## Proteome of human RC-K8 B-cell lymphoma clones with intact ZNF217 (rows 1–279 of 7827)

RC-K8 is a human aggressive B-cell non-Hodgkin lymphoma cell line. These single-cell clones went through CRISPR-Cas9 editing of ZNF217 but kept an intact gene, so they serve as wild-type controls. ZNF217 is a zinc-finger protein that works with the LSD1–CoREST histone-modifier complex and is often mutated in primary mediastinal B-cell lymphoma. Whole-cell lysates were measured by isobaric-tag proteomics.

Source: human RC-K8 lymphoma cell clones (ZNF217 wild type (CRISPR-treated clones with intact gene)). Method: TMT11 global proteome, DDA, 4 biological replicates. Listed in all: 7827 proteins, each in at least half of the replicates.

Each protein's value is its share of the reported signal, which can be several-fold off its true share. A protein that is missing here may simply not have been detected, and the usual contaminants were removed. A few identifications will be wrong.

rank	gene_name	protein	amount (ppm)
1	MYH9	Myosin-9	3700
2	PRKDC	DNA-dependent protein kinase catalytic subunit	2800
3	EPRS1	Bifunctional glutamate/proline--tRNA ligase	2600
4	TLN1	Talin-1	2500
5	MACF1	Microtubule actin crosslinking factor 1	2300
6	PDIA4	Protein disulfide-isomerase A4	2200
7	CANX	Calnexin	2100
8	EEF2	Elongation factor 2	2100
9	MKI67	Proliferation marker protein Ki-67	2100
10	HSP90AB1	Heat shock protein HSP 90-beta	2000
11	HSPD1	60 kDa heat shock protein, mitochondrial	2000
12	HSPA5	Endoplasmic reticulum chaperone BiP	1900
13	DYNC1H1	Cytoplasmic dynein 1 heavy chain 1	1900
14	VCP	Transitional endoplasmic reticulum ATPase	1900
15	FASN	Fatty acid synthase	1900
16	HSP90B1	Endoplasmin	1700
17	PKM	Pyruvate kinase PKM	1700
18	PARP1	Poly [ADP-ribose] polymerase 1	1700
19	TPR	Nucleoprotein TPR	1700
20	HYOU1	Hypoxia up-regulated protein 1	1700
21	SPTAN1	Spectrin alpha chain, non-erythrocytic 1	1700
22	STIP1	Stress-induced-phosphoprotein 1	1600
23	PDIA3	Protein disulfide-isomerase A3	1600
24	CCT5	T-complex protein 1 subunit epsilon	1500
25	CKAP5	Cytoskeleton-associated protein 5	1500
26	FLNA	Filamin-A	1500
27	HNRNPU	Heterogeneous nuclear ribonucleoprotein U	1500
28	NCL	Nucleolin	1500
29	PLEC	Plectin	1500
30	KTN1	Kinectin	1400
31	HSPA9	Stress-70 protein, mitochondrial	1400
32	GCN1	Stalled ribosome sensor GCN1	1400
33	HNRNPD	Heterogeneous nuclear ribonucleoprotein D0	1400
34	TOP1	DNA topoisomerase 1	1300
35	HSPA8	Heat shock cognate 71 kDa protein	1300
36	LCP1	Plastin-2	1300
37	GOLGB1	Golgin subfamily B member 1	1300
38	GAPDH	Glyceraldehyde-3-phosphate dehydrogenase	1300
39	SPTBN1	Spectrin beta chain, non-erythrocytic 1	1300
40	SMC1A	Structural maintenance of chromosomes protein 1A	1300
41	PGK1	Phosphoglycerate kinase 1	1300
42	MYH10	Myosin-10	1300
43	IPO5	Importin-5	1200
44	RANBP2	E3 SUMO-protein ligase RanBP2	1200
45	SMC3	Structural maintenance of chromosomes protein 3	1200
46	ENO1	Alpha-enolase	1200
47	XRCC6	X-ray repair cross-complementing protein 6	1200
48	MAP4	Microtubule-associated protein 4	1200
49	PPIA	Peptidyl-prolyl cis-trans isomerase A	1200
50	H2BC12/H2BC12L	Histone H2B type 1-K	1200
51	CSE1L	Exportin-2	1100
52	NUMA1	Nuclear mitotic apparatus protein 1	1100
53	HMGN2	Non-histone chromosomal protein HMG-17	1100
54	SNRNP200	U5 small nuclear ribonucleoprotein 200 kDa helicase	1100
55	CHD4	Chromodomain-helicase-DNA-binding protein 4	1100
56	ACO2	Aconitate hydratase, mitochondrial	1100
57	EIF3A	Eukaryotic translation initiation factor 3 subunit A	1100
58	XRCC5	X-ray repair cross-complementing protein 5	1100
59	ACTG1	Actin, cytoplasmic 2	1100
60	ANXA6	Annexin A6	1100
61	HSPE1	10 kDa heat shock protein, mitochondrial	1100
62	PSMC3	26S proteasome regulatory subunit 6A	1100
63	UBA1	Ubiquitin-like modifier-activating enzyme 1	1100
64	EEF1A1/EEF1A1P5	Elongation factor 1-alpha 1	1100
65	LRPPRC	Leucine-rich PPR motif-containing protein, mitochondrial	1100
66	SMC2	Structural maintenance of chromosomes protein 2	1000
67	PPIB	Peptidyl-prolyl cis-trans isomerase B	1000
68	IQGAP1	Ras GTPase-activating-like protein IQGAP1	1000
69	MTHFD1	C-1-tetrahydrofolate synthase, cytoplasmic	1000
70	ALDOA	Fructose-bisphosphate aldolase A	1000
71	PRRC2C	Protein PRRC2C	1000
72	CCT8	T-complex protein 1 subunit theta	1000
73	AARS1	Alanine--tRNA ligase, cytoplasmic	990
74	HMGB1/HMGB1P1	High mobility group protein B1	990
75	H4C1	Histone H4	970
76	P4HB	Protein disulfide-isomerase	970
77	HSPA4	Heat shock 70 kDa protein 4	970
78	DDX21	Nucleolar RNA helicase 2	970
79	ACTN4	Alpha-actinin-4	970
80	TPP2	Tripeptidyl-peptidase 2	960
81	NAA15	N-alpha-acetyltransferase 15, NatA auxiliary subunit	960
82	VCL	Vinculin	960
83	EIF5B	Eukaryotic translation initiation factor 5B	950
84	MYH11	Myosin-11	950
85	PDCD6IP	Programmed cell death 6-interacting protein	940
86	DDX5	Probable ATP-dependent RNA helicase DDX5	930
87	SF3B2	Splicing factor 3B subunit 2	930
88	PABPC1/PABPC3	Polyadenylate-binding protein 1	920
89	HUWE1	E3 ubiquitin-protein ligase HUWE1	920
90	AKAP9	A-kinase anchor protein 9	920
91	DNMT1	DNA (cytosine-5)-methyltransferase 1	920
92	MATR3	Matrin-3	920
93	RAD50	DNA repair protein RAD50	910
94	BAZ1B	Tyrosine-protein kinase BAZ1B	910
95	NUP153	Nuclear pore complex protein Nup153	910
96	HSP90AA1	Heat shock protein HSP 90-alpha	910
97	GARS1	Glycine--tRNA ligase	910
98	HSPH1	Heat shock protein 105 kDa	910
99	HNRNPA2B1	Heterogeneous nuclear ribonucleoproteins A2/B1	900
100	ACLY	ATP-citrate synthase	890
101	PRPF8	Pre-mRNA-processing-splicing factor 8	870
102	ADAR	Double-stranded RNA-specific adenosine deaminase	870
103	GTF2I	General transcription factor II-I	870
104	CCT7	T-complex protein 1 subunit eta	870
105	EIF4G1	Eukaryotic translation initiation factor 4 gamma 1	860
106	LMNB1	Lamin-B1	860
107	UBR4	E3 ubiquitin-protein ligase UBR4	850
108	CCT3	T-complex protein 1 subunit gamma	850
109	MDH2	Malate dehydrogenase, mitochondrial	850
110	SERBP1	SERPINE1 mRNA-binding protein 1	850
111	ADNP	Activity-dependent neuroprotector homeobox protein	840
112	ARHGDIB	Rho GDP-dissociation inhibitor 2	830
113	HNRNPM	Heterogeneous nuclear ribonucleoprotein M	830
114	IMMT	MICOS complex subunit MIC60	820
115	TOP2B	DNA topoisomerase 2-beta	820
116	NPEPPS	Puromycin-sensitive aminopeptidase	820
117	TOP2A	DNA topoisomerase 2-alpha	810
118	EEA1	Early endosome antigen 1	810
119	IDH2	Isocitrate dehydrogenase [NADP], mitochondrial	790
120	NSUN2	RNA cytosine C(5)-methyltransferase NSUN2	790
121	CCT2	T-complex protein 1 subunit beta	780
122	SMCHD1	Structural maintenance of chromosomes flexible hinge domain-containing protein 1	780
123	KHSRP	Far upstream element-binding protein 2	780
124	SON	Protein SON	780
125	YARS1	Tyrosine--tRNA ligase, cytoplasmic	780
126	ILF3	Interleukin enhancer-binding factor 3	760
127	SUPT16H	FACT complex subunit SPT16	760
128	LY75	Lymphocyte antigen 75	760
129	TUBB	Tubulin beta chain	760
130	HNRNPA3	Heterogeneous nuclear ribonucleoprotein A3	760
131	CAND1	Cullin-associated NEDD8-dissociated protein 1	760
132	CNDP2	Cytosolic non-specific dipeptidase	750
133	STK4	Serine/threonine-protein kinase 4	750
134	LETM1	Mitochondrial proton/calcium exchanger protein	750
135	MCM4	DNA replication licensing factor MCM4	750
136	LDHA	L-lactate dehydrogenase A chain	750
137	EIF2S2	Eukaryotic translation initiation factor 2 subunit 2	750
138	PPA1	Inorganic pyrophosphatase	750
139	CLTC	Clathrin heavy chain 1	750
140	SF3A1	Splicing factor 3A subunit 1	740
141	DDX1	ATP-dependent RNA helicase DDX1	740
142	PRDX1	Peroxiredoxin-1	740
143	AK2	Adenylate kinase 2, mitochondrial	740
144	DOCK10	Dedicator of cytokinesis protein 10	730
145	ESF1	ESF1 homolog	730
146	NFKB2	Nuclear factor NF-kappa-B p100 subunit	730
147	SND1	Staphylococcal nuclease domain-containing protein 1	730
148	RPL4	Large ribosomal subunit protein uL4	730
149	SCRN1	Secernin-1	720
150	NAP1L1	Nucleosome assembly protein 1-like 1	720
151	HDLBP	Vigilin	720
152	ATP5F1A	ATP synthase F(1) complex subunit alpha, mitochondrial	720
153	WDR1	WD repeat-containing protein 1	720
154	MSN	Moesin	710
155	OGDH	2-oxoglutarate dehydrogenase complex component E1	710
156	UPF1	Regulator of nonsense transcripts 1	700
157	LDHB	L-lactate dehydrogenase B chain	700
158	DST	Dystonin	700
159	PDIA6	Protein disulfide-isomerase A6	680
160	COPA	Coatomer subunit alpha	680
161	TES	Testin	680
162	LARS1	Leucine--tRNA ligase, cytoplasmic	670
163	PDCD11	Protein RRP5 homolog	670
164	NUDC	Nuclear migration protein nudC	670
165	FNBP1	Formin-binding protein 1	670
166	FUBP1	Far upstream element-binding protein 1	670
167	EIF4G2	Eukaryotic translation initiation factor 4 gamma 2	670
168	DHX9	ATP-dependent RNA helicase A	660
169	YWHAE	14-3-3 protein epsilon	660
170	SMC4	Structural maintenance of chromosomes protein 4	660
171	EZR	Ezrin	660
172	DDX27	Probable ATP-dependent RNA helicase DDX27	660
173	KPNB1	Importin subunit beta-1	660
174	ST13/ST13P5	Hsc70-interacting protein	660
175	ATP5F1B	ATP synthase F(1) complex subunit beta, mitochondrial	660
176	HNRNPDL	Heterogeneous nuclear ribonucleoprotein D-like	660
177	SETX	Probable helicase senataxin	660
178	CFL1	Cofilin-1	650
179	GANAB	Neutral alpha-glucosidase AB	650
180	RPS19	Small ribosomal subunit protein eS19	650
181	MDN1	Midasin	650
182	ACTR3	Actin-related protein 3	640
183	PFAS	Phosphoribosylformylglycinamidine synthase	640
184	RPLP0/RPLP0P6	Large ribosomal subunit protein uL10	640
185	WARS1	Tryptophan--tRNA ligase, cytoplasmic	640
186	MZB1	Marginal zone B- and B1-cell-specific protein	640
187	POLR2A	DNA-directed RNA polymerase II subunit RPB1	640
188	HADHA	Trifunctional enzyme subunit alpha, mitochondrial	630
189	TOMM70	Mitochondrial import receptor subunit TOM70	630
190	MCM3	DNA replication licensing factor MCM3	630
191	COPB1	Coatomer subunit beta	630
192	ALDH1B1	Aldehyde dehydrogenase X, mitochondrial	630
193	TARS1	Threonine--tRNA ligase 1, cytoplasmic	630
194	IARS1	Isoleucine--tRNA ligase, cytoplasmic	630
195	EIF3B	Eukaryotic translation initiation factor 3 subunit B	630
196	MYCBP2	E3 ubiquitin-protein ligase MYCBP2	620
197	CARS1	Cysteine--tRNA ligase, cytoplasmic	620
198	HMGCS1	Hydroxymethylglutaryl-CoA synthase, cytoplasmic	620
199	AFG3L2	Mitochondrial inner membrane m-AAA protease component AFG3L2	620
200	SMARCA5	SWI/SNF-related matrix-associated actin-dependent regulator of chromatin subfamily A member 5	620
201	G3BP1	Ras GTPase-activating protein-binding protein 1	620
202	EFTUD2	116 kDa U5 small nuclear ribonucleoprotein component	620
203	YWHAZ	14-3-3 protein zeta/delta	620
204	SERPINB9	Serpin B9	620
205	CNOT1	CCR4-NOT transcription complex subunit 1	610
206	MCM5	DNA replication licensing factor MCM5	610
207	ATIC	Bifunctional purine biosynthesis protein ATIC	610
208	PGD	6-phosphogluconate dehydrogenase, decarboxylating	610
209	HCLS1	Hematopoietic lineage cell-specific protein	600
210	RBM28	RNA-binding protein 28	600
211	PSMC1	26S proteasome regulatory subunit 4	600
212	HNRNPAB	Heterogeneous nuclear ribonucleoprotein A/B	600
213	FKBP4	Peptidyl-prolyl cis-trans isomerase FKBP4	600
214	ARFGEF2	Brefeldin A-inhibited guanine nucleotide-exchange protein 2	600
215	USO1	General vesicular transport factor p115	600
216	NARS1	Asparagine--tRNA ligase, cytoplasmic	600
217	SUPT6H	Transcription elongation factor SPT6	600
218	HNRNPR	Heterogeneous nuclear ribonucleoprotein R	600
219	DDB1	DNA damage-binding protein 1	590
220	SSB	Lupus La protein	590
221	ECE1	Endothelin-converting enzyme 1	590
222	CACYBP	Calcyclin-binding protein	590
223	CCT6A	T-complex protein 1 subunit zeta	590
224	NASP	Nuclear autoantigenic sperm protein	590
225	RPL9	Large ribosomal subunit protein uL6	580
226	LAP3	Cytosol aminopeptidase	580
227	FMNL1	Formin-like protein 1	580
228	ARCN1	Coatomer subunit delta	580
229	VPS13C	Intermembrane lipid transfer protein VPS13C	580
230	CLUH	Clustered mitochondria protein homolog	580
231	SYNCRIP	Heterogeneous nuclear ribonucleoprotein Q	580
232	ARF1/ARF3	ADP-ribosylation factor 1	580
233	DDX3X	ATP-dependent RNA helicase DDX3X	570
234	AHCTF1	Protein ELYS	570
235	COPG1	Coatomer subunit gamma-1	570
236	RPS3A	Small ribosomal subunit protein eS1	570
237	RPL23	Large ribosomal subunit protein uL14	570
238	HNRNPK	Heterogeneous nuclear ribonucleoprotein K	570
239	CCT4	T-complex protein 1 subunit delta	570
240	DNAJC7	DnaJ homolog subfamily C member 7	570
241	RPL17	Large ribosomal subunit protein uL22	560
242	BMS1	Ribosome biogenesis protein BMS1 homolog	560
243	RARS1	Arginine--tRNA ligase, cytoplasmic	560
244	HNRNPF	Heterogeneous nuclear ribonucleoprotein F	560
245	DDX46	Probable ATP-dependent RNA helicase DDX46	560
246	PSMC2	26S proteasome regulatory subunit 7	560
247	CENPF	Centromere protein F	560
248	TCERG1	Transcription elongation regulator 1	560
249	TFRC	Transferrin receptor protein 1	560
250	MTREX	Exosome RNA helicase MTR4	550
251	SF3B1	Splicing factor 3B subunit 1	550
252	GOLGA3	Golgin subfamily A member 3	550
253	GART	Trifunctional purine biosynthetic protein adenosine-3	550
254	TPX2	Targeting protein for Xklp2	550
255	UTP14A	U3 small nucleolar RNA-associated protein 14 homolog A	550
256	DCTN1	Dynactin subunit 1	550
257	SRSF1	Serine/arginine-rich splicing factor 1	550
258	TKT	Transketolase	550
259	CORO1A	Coronin-1A	550
260	FTSJ3	pre-rRNA 2'-O-ribose RNA methyltransferase FTSJ3	550
261	DDX39B	Spliceosome RNA helicase DDX39B	550
262	RPL3	Large ribosomal subunit protein uL3	550
263	RBBP6	E3 ubiquitin-protein ligase RBBP6	550
264	RPS12	Small ribosomal subunit protein eS12	550
265	MARS1	Methionine--tRNA ligase, cytoplasmic	550
266	TMPO	Lamina-associated polypeptide 2, isoform alpha	540
267	HNRNPUL2	Heterogeneous nuclear ribonucleoprotein U-like protein 2	540
268	MCM7	DNA replication licensing factor MCM7	540
269	PNPT1	Polyribonucleotide nucleotidyltransferase 1, mitochondrial	540
270	XRN2	5'-3' exoribonuclease 2	540
271	PA2G4	Proliferation-associated protein 2G4	540
272	SRRT	Serrate RNA effector molecule homolog	540
273	SFPQ	Splicing factor, proline- and glutamine-rich	540
274	TPM3	Tropomyosin alpha-3 chain	540
275	HNRNPUL1	Heterogeneous nuclear ribonucleoprotein U-like protein 1	540
276	TCOF1	Treacle protein	540
277	PCM1	Pericentriolar material 1 protein	540
278	ADSL	Adenylosuccinate lyase	530
279	ATXN2L	Ataxin-2-like protein	530

The top of the list is dominated by cytoskeletal proteins, chaperones and ER folding enzymes such as BiP, endoplasmin, calnexin and PDIA4. The leukocyte actin-bundling protein plastin-2 and the proliferation marker Ki-67 rank high, as expected for a fast-growing lymphoid line. Large proteins such as plectin and dynein heavy chain may rank higher than their molar abundance would suggest.